Ionomycin-induced lipid mediator release from isolated human blood platelets

Platelets were purified from healthy donors' platelet-rich plasma by size-exclusion chromatography. One aliquot was treated for 15 minutes with 1 µM ionomycin and the other with a matching DMSO vehicle, and lipid mediators were then measured in the supernatant. Ionomycin is a calcium ionophore that raises intracellular calcium directly, bypassing surface receptors. This activates cytosolic phospholipase A2, which frees arachidonic and other polyunsaturated fatty acids for oxidation by platelet 12-lipoxygenase and cyclooxygenase-1.

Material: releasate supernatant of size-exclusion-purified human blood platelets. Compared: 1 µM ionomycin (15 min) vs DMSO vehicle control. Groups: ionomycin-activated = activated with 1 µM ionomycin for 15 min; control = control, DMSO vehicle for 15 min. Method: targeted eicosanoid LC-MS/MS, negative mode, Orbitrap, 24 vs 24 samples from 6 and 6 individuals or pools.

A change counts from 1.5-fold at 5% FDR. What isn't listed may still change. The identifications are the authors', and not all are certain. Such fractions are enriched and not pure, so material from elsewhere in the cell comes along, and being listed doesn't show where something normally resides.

Of 39 compounds tested, 12 were higher and 1 lower in “ionomycin-activated” than in “control”.

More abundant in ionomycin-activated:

| Name | Factor | Consistent replicates | q |
| --- | --- | --- | --- |
| 12-HEPE | 55-fold | 24/24 | 0.002 |
| 12-HETE or 8-HETE | 24-fold | 24/24 | 0.002 |
| PGE2 | 24-fold | 24/24 | 0.001 |
| 15-HETE | 15-fold | 24/24 | 0.0005 |
| Hepoxilin B3 | 14-fold | 24/24 | 0.005 |
| 14-HDoHE or 10-HDoHE | 11-fold | 24/24 | 0.008 |
| HHTrE | 10-fold | 23/24 | 0.005 |
| 11-HETE | 8.8-fold | 22/24 | 0.008 |
| 12-HHTrE | 7.8-fold | 23/24 | 0.04 |
| 11-HDoHE | 6.1-fold | 24/24 | 0.008 |
| TXB2 | 5.5-fold | 24/24 | 0.009 |
| 12-HETrE | 4.6-fold | 23/24 | 0.05 |

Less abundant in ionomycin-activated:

| Metabolite | Factor | Consistent replicates | q |
| --- | --- | --- | --- |
| LPE 18:2/0:0 | 6.2-fold | 24/24 | 0.05 |

The strongest rises are in 12-lipoxygenase products: 12-HETE, 12-HEPE from EPA, 14-HDoHE from DHA and hepoxilin B3; 12-HETrE also rises. Cyclooxygenase-1 and thromboxane synthase products also increase, including TXB2, HHTrE, PGE2 and 11-HETE. 12-HETE is reported together with its 8-isomer, which cannot be separated in this assay. The replicates come from only six donors, each sampled on two occasions, so they are repeat measurements rather than independent individuals.